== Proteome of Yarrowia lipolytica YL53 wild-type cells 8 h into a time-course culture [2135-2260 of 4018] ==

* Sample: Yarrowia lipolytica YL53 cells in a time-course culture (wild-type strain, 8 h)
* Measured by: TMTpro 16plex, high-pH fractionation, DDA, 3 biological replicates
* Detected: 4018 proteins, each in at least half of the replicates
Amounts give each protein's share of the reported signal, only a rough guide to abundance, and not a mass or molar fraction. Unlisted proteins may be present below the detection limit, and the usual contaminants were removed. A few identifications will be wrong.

Note:Protein of unknown function (YALI_CBS10739_D007440.1): 86 ppm; Note:Similar to GRX4 Monothiol glutaredoxin-4 (Saccharomyces cerevisiae (strain ATCC 204508 / S288c)) (YALI_CBS10739_C007870.1): 85 ppm; Note:Similar to MDE1 Methylthioribulose-1-phosphate dehydratase (Yarrowia lipolytica (strain CLIB 122 / E 150)) (MDE1): 85 ppm; Note:Similar to CBP4 Assembly factor CBP4 (Yarrowia lipolytica (strain CLIB 122 / E 150)) (CBP4): 85 ppm; Note:Similar to trs31 Transport protein particle subunit trs31 (Schizosaccharomyces pombe (strain 972 / ATCC 24843)) (YALI_CBS10739_C004900.1): 85 ppm; Note:Similar to SRP40 Suppressor protein SRP40 (Saccharomyces cerevisiae (strain ATCC 204508 / S288c)) (YALI_CBS10739_C007230.1): 85 ppm; Note:Similar to COQ4 Ubiquinone biosynthesis protein COQ4, mitochondrial (Yarrowia lipolytica (strain CLIB 122 / E 150)) (COQ4): 85 ppm; Note:Similar to PET100 Protein PET100, mitochondrial (Saccharomyces cerevisiae (strain ATCC 204508 / S288c)) (YALI_CBS10739_D010230.1): 85 ppm; Note:Protein of unknown function (YALI_CBS10739_C003500.1): 85 ppm.
Note:Similar to AFG2 ATPase family gene 2 protein (Saccharomyces cerevisiae (strain ATCC 204508 / S288c)) (YALI_CBS10739_E002960.1): 85 ppm; Note:Similar to AXL2 Axial budding pattern protein 2 (Saccharomyces cerevisiae (strain ATCC 204508 / S288c)) (YALI_CBS10739_D002160.1): 85 ppm; Note:Similar to atf1 Transcription factor atf1 (Schizosaccharomyces pombe (strain 972 / ATCC 24843)) (YALI_CBS10739_B003710.1): 85 ppm; Note:Similar to LDB19 Protein LDB19 (Eremothecium gossypii (strain ATCC 10895 / CBS 109.51 / FGSC 9923 / NRRL Y-1056)) (YALI_CBS10739_E000080.1): 85 ppm; Note:Similar to VPS29 Vacuolar protein sorting-associated protein 29 (Saccharomyces cerevisiae (strain ATCC 204508 / S288c)) (YALI_CBS10739_E008200.1): 84 ppm; Note:Similar to AKR1 Palmitoyltransferase AKR1 (Yarrowia lipolytica (strain CLIB 122 / E 150)) (AKR1): 84 ppm; Note:Similar to tim10 Mitochondrial import inner membrane translocase subunit tim10 (Schizosaccharomyces pombe (strain 972 / ATCC 24843)) (YALI_CBS10739_B005420.1): 84 ppm; Note:Similar to ymc1 Glutamate/glycine mitochondrial carrier ymc1 (Schizosaccharomyces pombe (strain 972 / ATCC 24843)) (YALI_CBS10739_E007150.1): 84 ppm; Note:Similar to PHO1 Acid phosphatase PHO1 (Komagataella pastoris) (YALI_CBS10739_C002780.1): 84 ppm.
Note:Similar to TOR2 Serine/threonine-protein kinase TOR2 (Saccharomyces cerevisiae (strain ATCC 204508 / S288c)) (YALI_CBS10739_F003090.2): 84 ppm; Note:Similar to RPD3 Histone deacetylase RPD3 (Saccharomyces cerevisiae (strain ATCC 204508 / S288c)) (YALI_CBS10739_E009400.1): 84 ppm; Note:Protein of unknown function (YALI_CBS10739_D002070.1): 84 ppm; Note:Similar to CAB4 Phosphopantetheine adenylyltransferase (Saccharomyces cerevisiae (strain ATCC 204508 / S288c)) (YALI_CBS10739_D007940.1): 84 ppm; Note:Protein of unknown function (YALI_CBS10739_D003300.1): 84 ppm; Note:Similar to CPY1 Carboxypeptidase Y (Candida albicans) (YALI_CBS10739_F005000.1): 84 ppm; Note:Protein of unknown function (YALI_CBS10739_E017250.1): 84 ppm; Note:Similar to tea4 Tip elongation aberrant protein Tea4 (Schizosaccharomyces pombe (strain 972 / ATCC 24843)) (YALI_CBS10739_F000760.1): 84 ppm; Note:Similar to COA1 Cytochrome c oxidase assembly factor 1 (Saccharomyces cerevisiae (strain ATCC 204508 / S288c)) (YALI_CBS10739_F004320.1): 84 ppm.
Note:Similar to fcp1 RNA polymerase II subunit A C-terminal domain phosphatase (Schizosaccharomyces pombe (strain 972 / ATCC 24843)) (YALI_CBS10739_E001490.1): 84 ppm; Note:Similar to COQ3 Ubiquinone biosynthesis O-methyltransferase, mitochondrial (Candida albicans) (COQ3): 84 ppm; Note:Similar to fahA Fumarylacetoacetase fahA (Aspergillus fumigatus (strain ATCC MYA-4609 / CBS 101355 / FGSC A1100 / Af293)) (YALI_CBS10739_D011350.1): 84 ppm; Note:Similar to egc1 Glucosylceramidase (Aspergillus fumigatus) (YALI_CBS10739_C007080.1): 83 ppm; Note:Similar to SPAC4F10.05c Probable octanoyltransferase (Schizosaccharomyces pombe (strain 972 / ATCC 24843)) (YALI_CBS10739_E016000.1): 83 ppm; Note:Similar to erg3A Delta(7)-sterol 5(6)-desaturas erg3A (Aspergillus fumigatus (strain ATCC MYA-4609 / CBS 101355 / FGSC A1100 / Af293)) (YALI_CBS10739_D008530.1): 83 ppm; Note:Similar to URH2 Probable uridine nucleosidase 2 (Arabidopsis thaliana) (YALI_CBS10739_F005290.1): 83 ppm; Note:Similar to REG1 Resistance to glucose repression protein 1 (Saccharomyces cerevisiae (strain ATCC 204508 / S288c)) (YALI_CBS10739_C009370.1): 83 ppm; Note:Similar to VPS27 Vacuolar protein sorting-associated protein 27 (Yarrowia lipolytica (strain CLIB 122 / E 150)) (VPS27): 83 ppm.
Note:Similar to FIP1 Pre-mRNA polyadenylation factor FIP1 (Yarrowia lipolytica (strain CLIB 122 / E 150)) (FIP1): 83 ppm; Note:Similar to RPF2 Ribosome biogenesis protein RPF2 (Saccharomyces cerevisiae (strain ATCC 204508 / S288c)) (YALI_CBS10739_A001370.1): 83 ppm; Note:Similar to KRR1 KRR1 small subunit processome component (Saccharomyces cerevisiae (strain RM11-1a)) (YALI_CBS10739_E017110.1): 83 ppm; Note:Similar to ATP18 ATP synthase subunit J, mitochondrial (Yarrowia lipolytica (strain CLIB 122 / E 150)) (ATP18): 83 ppm; Note:Protein of unknown function (YALI_CBS10739_B001450.1): 83 ppm; Note:Similar to YVC1 Calcium channel YVC1 (Candida albicans (strain SC5314 / ATCC MYA-2876)) (YALI_CBS10739_E009980.1): 83 ppm; Note:Similar to not3 General negative regulator of transcription subunit 3 (Schizosaccharomyces pombe (strain 972 / ATCC 24843)) (YALI_CBS10739_E002860.1): 83 ppm; Note:Similar to SDC1 COMPASS component SDC1 (Saccharomyces cerevisiae (strain ATCC 204508 / S288c)) (YALI_CBS10739_C004950.1): 82 ppm; Note:Protein of unknown function (YALI_CBS10739_F004910.1): 82 ppm.
Note:Similar to ISA2 Iron-sulfur assembly protein 2 (Saccharomyces cerevisiae (strain ATCC 204508 / S288c)) (YALI_CBS10739_F009150.1): 82 ppm; Note:Similar to RSM26 Small ribosomal subunit protein mS42 (Saccharomyces cerevisiae (strain ATCC 204508 / S288c)) (YALI_CBS10739_C009340.1): 82 ppm; Note:Similar to BNA4 Kynurenine 3-monooxygenase (Yarrowia lipolytica (strain CLIB 122 / E 150)) (BNA4): 82 ppm; Note:Protein of unknown function (YALI_CBS10739_F009760.1): 82 ppm; Note:Similar to CDC42 Cell division control protein 42 (Saccharomyces cerevisiae (strain ATCC 204508 / S288c)) (YALI_CBS10739_C008910.1): 82 ppm; Note:Similar to MRPL37 Large ribosomal subunit protein mL54 (Saccharomyces cerevisiae (strain ATCC 204508 / S288c)) (YALI_CBS10739_F007590.1): 82 ppm; Note:Similar to SPAC2C4.12c Putative tRNA 2'-phosphotransferase (Schizosaccharomyces pombe (strain 972 / ATCC 24843)) (YALI_CBS10739_C000570.1): 82 ppm; Note:Similar to RAM1 Protein farnesyltransferase subunit beta (Pyricularia oryzae (strain 70-15 / ATCC MYA-4617 / FGSC 8958)) (YALI_CBS10739_D006010.1): 81 ppm; Note:Similar to EMP24 Endosomal protein P24B (Saccharomyces cerevisiae (strain ATCC 204508 / S288c)) (YALI_CBS10739_F009950.1): 81 ppm.
Note:Protein of unknown function (YALI_CBS10739_E008300.1): 81 ppm; Note:Similar to rnhA Ribonuclease H (Clostridium botulinum (strain ATCC 19397 / Type A)) (YALI_CBS10739_E015340.1): 81 ppm; Note:Similar to creC Catabolite repression protein creC (Emericella nidulans (strain FGSC A4 / ATCC 38163 / CBS 112.46 / NRRL 194 / M139)) (YALI_CBS10739_F009090.1): 81 ppm; Note:Similar to SPBC23E6.01c Uncharacterized RNA-binding protein C23E6.01c (Schizosaccharomyces pombe (strain 972 / ATCC 24843)) (YALI_CBS10739_D001980.1): 81 ppm; Note:Similar to SPAC2G11.14 Putative transcription initiation factor TFIID 111 kDa subunit (Schizosaccharomyces pombe (strain 972 / ATCC 24843)) (YALI_CBS10739_E017860.1): 81 ppm; Note:Similar to COX9 Cytochrome c oxidase subunit 9, mitochondrial (Eremothecium gossypii (strain ATCC 10895 / CBS 109.51 / FGSC 9923 / NRRL Y-1056)) (YALI_CBS10739_F001800.1): 81 ppm; Note:Similar to mrpl38 Large ribosomal subunit protein uL14m (Schizosaccharomyces pombe (strain 972 / ATCC 24843)) (YALI_CBS10739_F007310.1): 80 ppm; Note:Similar to NPL3 Serine/arginine (SR)-type shuttling mRNA binding protein NPL3 (Saccharomyces cerevisiae (strain ATCC 204508 / S288c)) (YALI_CBS10739_D002220.1): 80 ppm; Note:Similar to kap2 Probable cell surface ferric reductase kap2 (Aspergillus oryzae (strain ATCC 42149 / RIB 40)) (YALI_CBS10739_E014750.1): 80 ppm.
Note:Similar to DNF2 Phospholipid-transporting ATPase DNF2 (Saccharomyces cerevisiae (strain ATCC 204508 / S288c)) (YALI_CBS10739_E007010.1): 80 ppm; Note:Similar to aasdhppt L-aminoadipate-semialdehyde dehydrogenase-phosphopantetheinyl transferase (Xenopus laevis) (YALI_CBS10739_E003920.1): 80 ppm; Note:Similar to HMO1 High mobility group protein 1 (Saccharomyces cerevisiae (strain ATCC 204508 / S288c)) (YALI_CBS10739_B006570.1): 80 ppm; Note:Protein of unknown function (YALI_CBS10739_E004640.1): 80 ppm; Note:Similar to ERG1 Squalene epoxidase ERG1 (Candida albicans (strain SC5314 / ATCC MYA-2876)) (YALI_CBS10739_E006470.1): 80 ppm; Note:Similar to nrc-2 Serine/threonine-protein kinase nrc-2 (Neurospora crassa (strain ATCC 24698 / 74-OR23-1A / CBS 708.71 / DSM 1257 / FGSC 987)) (YALI_CBS10739_A001570.1): 80 ppm; Note:Similar to HTZ1 Histone H2A.Z (Yarrowia lipolytica (strain CLIB 122 / E 150)) (HTZ1): 79 ppm; Note:Similar to EIF2D Eukaryotic translation initiation factor 2D (Oryctolagus cuniculus) (YALI_CBS10739_D005260.1): 79 ppm; Note:Protein of unknown function (YALI_CBS10739_C007260.1): 79 ppm.
Note:Similar to PET112 Glutamyl-tRNA(Gln) amidotransferase subunit B, mitochondrial (Yarrowia lipolytica (strain CLIB 122 / E 150)) (PET112): 79 ppm; Note:Similar to ubc8 Ubiquitin-conjugating enzyme E2 8 (Schizosaccharomyces pombe (strain 972 / ATCC 24843)) (YALI_CBS10739_E005010.1): 79 ppm; Note:Similar to SPCC550.01c Coiled-coil-helix-coiled-coil-helix domain-containing protein C550.01c (Schizosaccharomyces pombe (strain 972 / ATCC 24843)) (YALI_CBS10739_E012520.1): 79 ppm; Note:Similar to SPCC1739.01 Uncharacterized protein C1739.01 (Schizosaccharomyces pombe (strain 972 / ATCC 24843)) (YALI_CBS10739_C007550.1): 79 ppm; Note:Protein of unknown function (YALI_CBS10739_D004290.1): 79 ppm; Note:Protein of unknown function (YALI_CBS10739_E012130.1): 79 ppm; Note:Similar to MET18 DNA repair/transcription protein MET18/MMS19 (Saccharomyces cerevisiae (strain ATCC 204508 / S288c)) (YALI_CBS10739_D006710.1): 79 ppm; Note:Similar to plp1 Thioredoxin domain-containing protein plp1 (Schizosaccharomyces pombe (strain 972 / ATCC 24843)) (YALI_CBS10739_A000300.1): 79 ppm; Note:Similar to SPAC8C9.11 Uncharacterized bolA-like protein C8C9.11 (Schizosaccharomyces pombe (strain 972 / ATCC 24843)) (YALI_CBS10739_D008370.1): 79 ppm.
Note:Similar to PPX1 Polyphosphatase (Saccharomyces cerevisiae (strain ATCC 204508 / S288c)) (YALI_CBS10739_D004770.1): 78 ppm; Note:Similar to SPC3 Signal peptidase complex subunit 3 (Yarrowia lipolytica (strain CLIB 122 / E 150)) (SPC3): 78 ppm; Note:Similar to yap1 AP-1-like transcription factor yap1 (Aspergillus flavus (strain ATCC 200026 / FGSC A1120 / IAM 13836 / NRRL 3357 / JCM 12722 / SRRC 167)) (YALI_CBS10739_F001450.1): 78 ppm; Note:Protein of unknown function (YALI_CBS10739_A002120.1): 78 ppm; Note:Similar to klf1 Zinc finger protein klf1 (Schizosaccharomyces pombe (strain 972 / ATCC 24843)) (YALI_CBS10739_A006820.1): 78 ppm; Note:Similar to MRPL11 Large ribosomal subunit protein uL10m (Saccharomyces cerevisiae (strain ATCC 204508 / S288c)) (YALI_CBS10739_C004340.1): 78 ppm; Note:Similar to thi4 Probable thiamine biosynthetic bifunctional enzyme (Schizosaccharomyces pombe (strain 972 / ATCC 24843)) (YALI_CBS10739_B003290.1): 78 ppm; Note:Similar to YSP2 Membrane-anchored lipid-binding protein YSP2 (Saccharomyces cerevisiae (strain ATCC 204508 / S288c)) (YALI_CBS10739_A004910.1): 78 ppm; Note:Similar to GNA1 Glucosamine 6-phosphate N-acetyltransferase (Candida albicans) (YALI_CBS10739_D008230.1): 78 ppm.
Note:Similar to BUD32 EKC/KEOPS complex subunit BUD32 (Yarrowia lipolytica (strain CLIB 122 / E 150)) (BUD32): 78 ppm; Note:Similar to TAH18 NADPH-dependent diflavin oxidoreductase 1 (Yarrowia lipolytica (strain CLIB 122 / E 150)) (YALI_CBS10739_C003830.1): 78 ppm; Note:Similar to mpkB Mitogen-activated protein kinase mpkB (Aspergillus fumigatus (strain CBS 144.89 / FGSC A1163 / CEA10)) (YALI_CBS10739_E009670.1): 78 ppm; Note:Similar to LSM6 U6 snRNA-associated Sm-like protein LSm6 (Lodderomyces elongisporus (strain ATCC 11503 / CBS 2605 / JCM 1781 / NBRC 1676 / NRRL YB-4239)) (YALI_CBS10739_C008460.1): 78 ppm; Note:Protein of unknown function (YALI_CBS10739_A006570.1): 77 ppm; Note:Protein of unknown function (YALI_CBS10739_C009960.1): 77 ppm; Note:Similar to pop3 Target of rapamycin complex subunit wat1 (Schizosaccharomyces pombe (strain 972 / ATCC 24843)) (YALI_CBS10739_E005610.1): 77 ppm; Note:Similar to RPC17 DNA-directed RNA polymerase III subunit RPC9 (Saccharomyces cerevisiae (strain ATCC 204508 / S288c)) (YALI_CBS10739_D008410.1): 77 ppm; Note:Similar to sfc3 Transcription factor tau subunit sfc3 (Schizosaccharomyces pombe (strain 972 / ATCC 24843)) (YALI_CBS10739_B005620.2): 77 ppm.
Note:Similar to NMA1 Nicotinamide/nicotinic acid mononucleotide adenylyltransferase 1 (Saccharomyces cerevisiae (strain ATCC 204508 / S288c)) (YALI_CBS10739_E010460.1): 77 ppm; Note:Protein of unknown function (YALI_CBS10739_A000450.1): 77 ppm; Note:Similar to PIN4 RNA-binding protein PIN4 (Saccharomyces cerevisiae (strain ATCC 204508 / S288c)) (YALI_CBS10739_D006390.1): 77 ppm; Note:Similar to ADI1 Acireductone dioxygenase (Yarrowia lipolytica (strain CLIB 122 / E 150)) (ADI1): 77 ppm; Note:Protein of unknown function (YALI_CBS10739_E011770.1): 77 ppm; Note:Similar to CHD1 Chromo domain-containing protein 1 (Saccharomyces cerevisiae (strain ATCC 204508 / S288c)) (YALI_CBS10739_C000140.1): 77 ppm; Note:Similar to YALI0D16379g Patatin-like phospholipase domain-containing protein YALI0D16379g (Yarrowia lipolytica (strain CLIB 122 / E 150)) (YALI_CBS10739_D006590.1): 77 ppm; Note:Similar to mug71 Diphthine--ammonia ligase (Schizosaccharomyces pombe (strain 972 / ATCC 24843)) (YALI_CBS10739_F006130.1): 77 ppm; Note:Similar to RPB3 DNA-directed RNA polymerase II subunit RPB3 (Saccharomyces cerevisiae (strain ATCC 204508 / S288c)) (YALI_CBS10739_F002380.1): 76 ppm.
Note:Protein of unknown function (YALI_CBS10739_F008250.1): 76 ppm; Note:Protein of unknown function (YALI_CBS10739_D010920.1): 76 ppm; Note:Similar to RRP9 Ribosomal RNA-processing protein 9 (Saccharomyces cerevisiae (strain ATCC 204508 / S288c)) (YALI_CBS10739_A006550.1): 76 ppm; Note:Protein of unknown function (YALI_CBS10739_B005180.1): 76 ppm; Note:Protein of unknown function (YALI_CBS10739_D010020.1): 76 ppm; Note:Similar to glnA2 Type-1 glutamine synthetase 2 (Dictyostelium discoideum) (YALI_CBS10739_D005390.1): 76 ppm; Note:Similar to etfrf1 Electron transfer flavoprotein regulatory factor 1 (Salmo salar) (YALI_CBS10739_A004690.1): 76 ppm; Note:Similar to PUP3 Proteasome subunit beta type-3 (Saccharomyces cerevisiae (strain ATCC 204508 / S288c)) (YALI_CBS10739_E013980.1): 76 ppm; Note:Similar to met-2 Cystathionine beta-lyase (Neurospora crassa (strain ATCC 24698 / 74-OR23-1A / CBS 708.71 / DSM 1257 / FGSC 987)) (YALI_CBS10739_D000220.1): 76 ppm.
Note:Similar to aq_928 Uncharacterized protein aq_928 (Aquifex aeolicus (strain VF5)) (YALI_CBS10739_E007600.1): 76 ppm; Note:Similar to ARE2 Sterol O-acyltransferase 2 (Candida albicans) (YALI_CBS10739_F002870.1): 76 ppm; Note:Similar to BYE1 Transcription factor BYE1 (Yarrowia lipolytica (strain CLIB 122 / E 150)) (BYE1): 76 ppm; Note:Similar to SEC10 Exocyst complex component SEC10 (Saccharomyces cerevisiae (strain ATCC 204508 / S288c)) (YALI_CBS10739_C000720.1): 76 ppm; Note:Similar to SPO14 Phospholipase D1 (Saccharomyces cerevisiae (strain ATCC 204508 / S288c)) (YALI_CBS10739_E007780.1): 76 ppm; Note:Similar to ATG27 Autophagy-related protein 27 (Yarrowia lipolytica (strain CLIB 122 / E 150)) (ATG27): 76 ppm; Note:Similar to EFG1 rRNA-processing protein EFG1 (Yarrowia lipolytica (strain CLIB 122 / E 150)) (YALI_CBS10739_C005420.1): 76 ppm; Note:Similar to YIP3 Prenylated Rab acceptor 1 (Saccharomyces cerevisiae (strain ATCC 204508 / S288c)) (YALI_CBS10739_A003050.1): 75 ppm; Note:Similar to ubp12 Probable ubiquitin carboxyl-terminal hydrolase 12 (Schizosaccharomyces pombe (strain 972 / ATCC 24843)) (YALI_CBS10739_C008380.1): 75 ppm.